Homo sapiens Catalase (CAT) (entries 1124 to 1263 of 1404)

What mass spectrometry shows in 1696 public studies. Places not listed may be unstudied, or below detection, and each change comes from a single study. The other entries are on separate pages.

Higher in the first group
* serum from human adults | ventilator-associated pneumonia vs healthy controls | 2.8-fold (n=4)
* human bone marrow-derived mesenchymal stromal cells expanded in culture | adipogenic differentiation (14 days) vs undifferentiated | 3.8-fold (n=5)
* human BT-549 breast cancer cells vs human MCF-10A breast epithelial cells | BT-549 triple-negative breast cancer cells vs non-tumorigenic MCF-10A cells | 3.9-fold (n=9)
* human carotid artery tissue | complicated lesion vs atheromatous plaque | quantified only in complicated lesion (n=5)
* human carotid artery tissue | complicated lesion vs healthy artery | quantified only in Complicated lesion (n=5)
* human carotid artery tissue | complicated lesion vs atheromatous plaque | quantified only in Complicated lesion (n=5)
* chondrocytes freshly isolated from knee cartilage of people with osteoarthritis | high-grade (degraded) vs low-grade (intact) cartilage from the same patients | 1.3-fold (n=68)
* chronically stimulated human primary CD8+ T cells expanded in culture | TWS119 (7 µmol/L) vs DMSO | 1.8-fold (n=3)
* human cerebral organoids derived from stem cells | day 25 vs day 0 of differentiation | 1.7-fold (n=4)
* human cerebral organoids derived from stem cells | day 43 vs day 0 of differentiation | 1.4-fold (n=4)
* human cerebral organoids derived from stem cells | day 70 vs day 0 of differentiation | 1.5-fold (n=4)
* human cerebral organoids derived from stem cells | day 120 vs day 0 of differentiation | 2.1-fold (n=4)
* cerebrospinal fluid from human donors | 0.01% blood spike-in vs no blood | 2.2-fold (n=4)
* cerebrospinal fluid from human donors | 0.1% blood spike-in vs no blood | 15-fold (n=4)
* cerebrospinal fluid from human donors | 1% blood spike-in vs no blood | 99-fold (n=4)
* cortical neurons differentiated from human induced pluripotent stem cells vs neural progenitor cells differentiated from human induced pluripotent stem cells | neurons vs neural progenitor cells | 3.7-fold (n=6)
* 10-week cortical organoids differentiated from human induced pluripotent stem cells vs human induced pluripotent stem cells (UCLiOO017-A-1 line) | cortical organoids (IDMA medium) vs undifferentiated iPSCs | 3.8-fold (n=3)
* 10-week cortical organoids differentiated from human induced pluripotent stem cells vs human induced pluripotent stem cells (UCLiOO017-A-1 line) | cortical organoids (BrainPhys medium) vs undifferentiated iPSCs | 3.6-fold (n=3)
* normal human dermal fibroblasts cultured in vitro | conversion into adipocyte-like cells vs non-converted fibroblasts | 2-fold (n=6)
* human neocortex-derived neuroepithelial stem cell cultures | 60 days of differentiation vs undifferentiated stem cells | 1.9-fold (n=3)
* human neocortex-derived neuroepithelial stem cell cultures | 90 days of differentiation vs undifferentiated stem cells | 1.6-fold (n=3)
* human neocortex-derived neuroepithelial stem cell cultures | 120 days of differentiation vs undifferentiated stem cells | 1.8-fold (n=2)
* adipocytes differentiated in culture from stromal vascular fraction cells of human subcutaneous adipose tissue | rosiglitazone vs solvent control | 8.2-fold (n=7)
* conditioned medium of human DiFi colorectal cancer cells | 3D bioreactor vs 2D plate culture, exomeres | 3.6-fold (n=3)
* conditioned medium of human DiFi colorectal cancer cells | 3D bioreactor vs 2D plate culture, supermeres | 15-fold (n=3)
* primary normal human epidermal keratinocytes (NHEK) expanded in culture | UVA irradiation (7 days) vs unirradiated | 2.5-fold (n=3)
* FACS-sorted erythroid cells from in vitro differentiation of human CD34+ hematopoietic stem and progenitor cells | polychromatophilic stage vs late basophilic stage | 1.8-fold (n=4)
* FACS-sorted erythroid cells from in vitro differentiation of human CD34+ hematopoietic stem and progenitor cells | orthochromatic stage vs polychromatophilic stage | 1.7-fold (n=4)
* esophageal epithelial biopsies from adults | eosinophilic esophagitis vs healthy control | 1.5-fold (n=10)
* patient-derived GNS166 glioma stem cells cultured as adherent neural stem cell cultures | 5 µM FRB44 vs untreated | 1.6-fold (n=4)
* patient-derived GNS166 glioma stem cells cultured as adherent neural stem cell cultures | 5 µM FRB56 vs untreated | 1.5-fold (n=4)
* human H1944 lung adenocarcinoma cells grown after hormone deprivation | hydrocortisone (2.75 µM, 48 h) vs vehicle | 1.8-fold (n=3)
* human HCC827 lung adenocarcinoma cells | gefitinib-resistant HCC827/GR vs parental HCC827 | 5.5-fold (n=3)
* human HCT116 colorectal cancer cells | miR-497-5p mimic vs negative control mimic | 1.5-fold (n=3)
* human HEK293 cells | MRPS27 knockout vs wild type | 1.6-fold (n=4)
* human HEK293 cells | MRPS31 knockout vs wild type | 2-fold (n=4)
* mitochondria isolated from human HEK293 cells | GTPBP8 knockout vs wild type | 1.7-fold (n=3)
* human HEK293T cells | chronic heat stress 39 °C for 4 days vs 37 °C, wild type | 1.8-fold (n=3)
* human hematopoietic stem cells cultured ex vivo | day 11 vs day 7 of culture | 2.6-fold (n=4)
* 3D spheroids of primary human hepatocytes | elafibranor (5x Cmax, 7 days) vs DMSO vehicle | 1.5-fold (n=5)
* human HL-60 acute myeloid leukemia cells | venetoclax-azacitidine resistant subline vs parental | 1.5-fold (n=4)
* human HT-1080 fibrosarcoma cells | miR-940 overexpression vs control pre-miR transfection | 1.9-fold (n=4)
* human HT-29 colorectal adenocarcinoma cells | 25 µM mitragynine (24 h) vs DMSO vehicle | 2-fold (n=5)
* human HT-29 colorectal adenocarcinoma cells | 50 µM mitragynine (24 h) vs DMSO vehicle | 1.9-fold (n=5)
* human imBMEP-A immortalized bone marrow erythroid progenitor cells | day 7 vs day 0 of differentiation | 2.5-fold (n=8)
* induced hepatocytes differentiated from human iPSCs in culture vs human induced pluripotent stem cells | induced hepatocytes vs iPSCs, both control | 12-fold (n=5)
* human hiPSC-derived Ngn2-induced neurons vs human hiPSCs | Ngn2-induced neurons (18 days) vs hiPSCs | 10-fold (n=2)
* human iPSC-derived NGN2-induced glutamatergic neurons | differentiation time point 10 vs time point 1 | 17-fold (n=2)
* H9 human embryonic stem cells differentiating into induced neurons by NGN2 induction | day 1 vs day 0 of neuronal differentiation | 5.9-fold (n=2)
* H9 human embryonic stem cells differentiating into induced neurons by NGN2 induction | day 2 vs day 0 of neuronal differentiation | 2.4-fold (n=2)
* H9 human embryonic stem cells differentiating into induced neurons by NGN2 induction | day 4 vs day 0 of neuronal differentiation | 21-fold (n=2)
* H9 human embryonic stem cells differentiating into induced neurons by NGN2 induction | day 6 vs day 0 of neuronal differentiation | 23-fold (n=2); this study has 9 more such comparisons
* human iPSC-derived cells carrying doxycycline-inducible NGN2, cultured feeder-free | day 14 of neuronal induction vs undifferentiated iPSCs | 2.1-fold (n=3)
* infrarenal abdominal aorta tissue from human adults | aneurysm tissue without thrombus vs control aorta | 7.6-fold (n=5)
* decellularized extracellular matrix deposited by iPSC-derived cardiac fibroblasts | pro-fibrotic conditions (no bFGF, higher seeding density) vs control (bFGF) | 2.2-fold (n=3)
* human iPSC-derived cardiomyocytes | day 60 vs day 5 of maturation, wild type | 7.3-fold (n=3)
* human iPSC-derived cardiomyocytes | day 60 vs day 5 of maturation, cTnC D65A mutant | 4.9-fold (n=3)
* human iPSC-derived endothelial cells vs human induced pluripotent stem cells | iPSC-derived endothelial cells (day 21) vs undifferentiated iPSCs | 3.7-fold (n=3)
* human KOLF2.1J iPSCs differentiated into neurons in culture | day 10 of neuronal differentiation vs undifferentiated iPSCs | 1.8-fold (n=5)
* human KOLF2.1J iPSCs differentiated into neurons in culture | day 14 of neuronal differentiation vs undifferentiated iPSCs | 2.8-fold (n=5)
* human KOLF2.1J iPSCs differentiated into neurons in culture | day 21 of neuronal differentiation vs undifferentiated iPSCs | 4.9-fold (n=5)
* human KOLF2.1J iPSCs differentiated into neurons in culture | day 28 of neuronal differentiation vs undifferentiated iPSCs | 5.3-fold (n=5)
* human NGN3-inducible iPSC-derived neurons (NGN3m line) differentiated in culture | day 5 vs day 0 of doxycycline-induced NGN3 differentiation | 1.9-fold (n=3)
* human Ff-I01 iPSCs differentiated into hepatocyte-like cells in 2D culture | day 11 of differentiation vs day 0 iPSCs | 1.5-fold (n=3)
* human Ff-I01 iPSCs differentiated into hepatocyte-like cells in 2D culture | day 13 of differentiation vs day 0 iPSCs | 3.7-fold (n=3)
* human Ff-I01 iPSCs differentiated into hepatocyte-like cells in 2D culture | day 17 of differentiation vs day 0 iPSCs | 9.6-fold (n=2)
* human Ff-I01 iPSCs differentiated into hepatocyte-like cells in 2D culture | day 21 of differentiation vs day 0 iPSCs | 7.9-fold (n=3)
* lysosomes isolated by Lyso-IP from human K562 CRISPRi cells (total lysosomal extract) | ATP6V1E1 knockdown vs non-targeting control | 2.3-fold (n=3)
* human K562 chronic myeloid leukemia cells and their imatinib-resistant derivative ImR | imatinib-resistant ImR vs parental K562, both drug-free | 1.4-fold (n=4)
* immortalized human KM155C25 skeletal muscle satellite cells | differentiation day 4 (96 h) vs proliferating myoblasts (day -1) | 1.5-fold (n=3)
* fresh-frozen tumour tissue from patients with liver or bile duct cancers | hepatocellular carcinoma vs intrahepatic cholangiocarcinoma on normal liver | 6.2-fold (n=6)
* human LNCaP prostate cancer cells vs human RWPE-1 benign prostate epithelial cells | LNCaP prostate cancer cells vs benign RWPE-1 cells, both in MEM | 4.7-fold (n=3)
* human LNCaP cells | compound T (48 h) vs DMSO | 1.7-fold (n=3)
* human MCF7 breast cancer cells | STARD7 shRNA knockdown vs control shRNA | 1.7-fold (n=3)
* human MDA-MB-231 triple-negative breast cancer cells | cisplatin-resistant vs cisplatin-sensitive | 1.6-fold (n=3)
* human MDA-MB-231 breast cancer cells | palbociclib (7 days) vs DMSO, in serum-containing medium | 2.2-fold (n=2)
* human MDA-MB-231 breast cancer cells | palbociclib (7 days) vs DMSO, serum-free medium for the last 24 h | 1.9-fold (n=3)
* serum-free culture medium of human MDA-MB-231 breast cancer cells | palbociclib (7 days) vs DMSO | 1.5-fold (n=3)
* human MDA-MB-231 breast cancer cells vs human MCF-10A breast epithelial cells | MDA-MB-231 triple-negative breast cancer cells vs non-tumorigenic MCF-10A cells | 2.3-fold (n=9)
* human MDA-MB-231 triple-negative breast cancer cells | radioresistant vs parental (radiosensitive) | 1.6-fold (n=3)
* human mesenchymal stem cells during induced adipogenic differentiation | day 2 vs day 0 of adipogenic induction, no inhibitor | 1.9-fold (n=3)
* human MM.1S multiple myeloma cells | E14 (1 µM, 18 h) vs DMSO | 1.7-fold (n=4)
* human MOLM-14 acute myeloid leukemia cells | 100 nM crenolanib vs DMSO control | 1.4-fold (n=3)
* surface proteins of human monocyte-derived macrophages differentiated in culture from CD14+ blood monocytes | interleukin-4 (M2a polarisation) vs M-CSF-only control | 2.6-fold (n=2)
* human iPSC-derived patterned motor neurons | differentiation time point 10 vs time point 1 | 8.3-fold (n=2)
* primary human myotubes differentiated in culture from skeletal muscle myoblasts in serum-free medium | day 10 vs day 1 of differentiation, with IGF1 | 1.6-fold (n=4)
* conditioned medium of immortalized Duchenne muscular dystrophy human myotubes | TGFb1 (20 ng/ml, 5 h) vs untreated, both with control siRNA | 1.9-fold (n=3)
* 3D neural stem cell spheroids derived from human SBAD2 iPSCs by neural induction vs human SBAD2 induced pluripotent stem cells | day 21 neural stem cells vs day 0 iPSCs | 1.9-fold (n=5)
* human pancreatic ductal adenocarcinoma cells | sotorasib (3 days) vs DMSO | 2.2-fold (n=3)
* human pancreatic ductal adenocarcinoma cells | sotorasib (5 days) vs DMSO | 3-fold (n=3)
* conditioned medium of human pancreatic stellate cells | crenolanib vs PDGFB | 1.8-fold (n=3)
* human PaTu-8988T pancreatic cancer cells | 5 uM brequinar (24 h) vs DMSO | 1.7-fold (n=3)
* human PC3 prostate cancer cells vs human RWPE-1 benign prostate epithelial cells | PC3 prostate cancer cells vs benign RWPE-1 cells, both in MEM | 2.6-fold (n=3)
* human erythrocytes isolated from peripheral blood vs human circulating reticulocytes isolated from peripheral blood | erythrocytes vs circulating reticulocytes | 1.9-fold (n=4)
* human ReNcell neural stem cells differentiated into neurons | day 3 vs day 0 of neuronal induction, 2D culture | 1.7-fold (n=2)
* human ReNcell neural stem cells differentiated into neurons | day 8 vs day 0 of neuronal induction, 2D culture | 1.8-fold (n=2)
* human ReNcell neural stem cells differentiated into neurons | day 18 vs day 0 of neuronal induction, 2D culture | 1.9-fold (n=2)
* human ReNcell neural stem cells differentiated into neurons | day 18 vs day 0 of neuronal induction, 3D culture | 2.4-fold (n=2)
* human RPE1 cells arrested in G1 with palbociclib | palbociclib alone (enlarged) vs palbociclib plus Torin1 for 6 days | 1.6-fold (n=3)
* human RPE1 cells arrested in G1 with palbociclib | enlarged cells vs contact-inhibited cells, both in palbociclib for 6 days | 1.4-fold (n=3)
* whole saliva of adults aged 55-64 years | periodontitis vs periodontally healthy | 2.2-fold (n=15)
* in vitro differentiated human SGBS adipocytes | 10 µM TBBPA vs DMSO (8 days) | 1.8-fold (n=4)
* full-thickness skin biopsies from leg wounds of healthy older adults | 2 days after wounding vs 1 day after wounding | 2.4-fold (n=14)
* full-thickness skin biopsies from leg wounds of healthy older adults | 7 days after wounding vs 1 day after wounding | 1.6-fold (n=14)
* skin tape strips from adults with moderate-to-severe atopic dermatitis, abrocitinib arm | abrocitinib 4 weeks vs before treatment, lesional skin | 3.6-fold (n=11)
* postoperative abdominal drain fluid from patients after pancreatic surgery | postoperative leakage vs no leakage, day 1 after surgery | 2.1-fold (n=14)
* postoperative abdominal drain fluid from patients after pancreatic surgery | postoperative leakage vs no leakage, day 3 after surgery | 2.4-fold (n=14)
* human SW1222 colorectal cancer cells | hypoxia vs normoxia, both at pH 7.4 | 2.6-fold (n=3)
* human SW620 colorectal adenocarcinoma cells vs human SW480 colorectal adenocarcinoma cells | SW620 vs SW480 cells | 1.4-fold (n=3)
* laser-microdissected grey matter of temporal cortex from human post-mortem brain | semantic dementia vs non-demented controls | 2.4-fold (n=22)
* post-mortem middle temporal lobe grey matter from human donors | early-onset Alzheimer's disease vs age-matched cognitively unimpaired younger controls | 1.8-fold (n=11)
* PMA-differentiated human THP-1 macrophages | MVA infection (12 h) vs mock-infected (12 h) | 1.4-fold (n=2)
* PMA-differentiated human THP-1 macrophages | MVA infection with cytosine arabinoside (12 h) vs mock-infected (12 h) | 1.4-fold (n=2)
* tissue-engineered human veins | reconditioning with whole blood vs decellularized | 4.4-fold (n=15)
* human WaGa Merkel cell carcinoma cells | TA shRNA knockdown vs no knockdown, both with doxycycline for 9 days | 1.7-fold (n=3)
* human WERI-RB1 retinoblastoma cells | etoposide-resistant WERI-ETOR vs parental WERI-RB1 | 3.1-fold (n=5)

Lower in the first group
* human A1847 ovarian cancer cells | dBET6-resistant vs parental | 1.8-fold (n=4)
* human A1847 ovarian cancer cells | thalidomide-degrader-resistant vs parental | 1.7-fold (n=4)
* human A375 melanoma cells | auranofin vs untreated control | 2.2-fold (n=3)
* human A375 melanoma cells | CR-1-31-B (10 nM, 36 h) vs DMSO | 1.8-fold (n=4)
* BRAF-inhibitor-resistant human A375R melanoma cells selected with PLX4032 | CR-1-31-B (10 nM, 36 h) vs DMSO | 1.8-fold (n=4)
* adrenal gland tissue from children | adrenocortical tumour vs normal adrenal tissue | 2.4-fold (n=32)
* primary B cells isolated from human peripheral blood and cultured | EBV infection (2 days) vs uninfected | 1.9-fold (n=3)
* primary B cells isolated from human peripheral blood and cultured | EBV infection (4 days) vs uninfected | 3.1-fold (n=3)
* primary B cells isolated from human peripheral blood and cultured | EBV infection (7 days) vs uninfected | 3.1-fold (n=3)
* primary B cells isolated from human peripheral blood and cultured | EBV infection (14 days) vs uninfected | 3-fold (n=3)
* primary B cells isolated from human peripheral blood and cultured | EBV infection (28 days) vs uninfected | 3-fold (n=3)
* serum from human adults depleted of abundant proteins | 4 months after COVID-19 vs acute phase | 1.8-fold (n=16)
* human bone marrow reticulocytes vs human circulating reticulocytes isolated from peripheral blood | bone marrow (immature) reticulocytes vs circulating reticulocytes | 1.9-fold (n=4)
* primary human brain microvascular endothelial cells | paraquat (100 µM, 24 h) vs untreated | 2-fold (n=3)
* surgically resected breast tissue from patients with triple-negative breast cancer | triple-negative breast tumor vs matched adjacent non-tumor tissue | 4.9-fold (n=9)
* human C3A hepatocellular carcinoma cells | 3D culture vs 2D culture | 1.8-fold (n=3)
* human Calu-3 lung adenocarcinoma cells | alpha variant SARS-CoV-2 (7 days) vs not infected | 1.4-fold (n=3)
* primary chronic lymphocytic leukemia B cells from peripheral blood of patients, cultured ex vivo | 96 h after BCR stimulation vs before stimulation | 1.7-fold (n=6)
* formalin-fixed paraffin-embedded tissue from colorectal cancer patients | primary colorectal cancer tumour vs normal colon tissue | 1.6-fold (n=16)
* colorectal adenocarcinoma tissue of colorectal cancer patients vs colonic mucosa of colorectal cancer patients | colorectal adenocarcinoma vs matched benign colonic mucosa | 1.5-fold (n=15)
* conditioned basal media from primary human coronary artery smooth muscle cells | wild-type anastellin (30 µM, 24 h) vs untreated | 3.3-fold (n=3)
* human CRL-1620 brain cancer cells | Plasmax vs DMEM culture medium | 2-fold (n=3)
* cultured human cells | covalent PIN1 inhibitor CL41 vs DMSO | 1.3-fold (n=2)
* cultured human cells | FBL knockdown vs scrambled control, 96 h | 1.3-fold (n=3)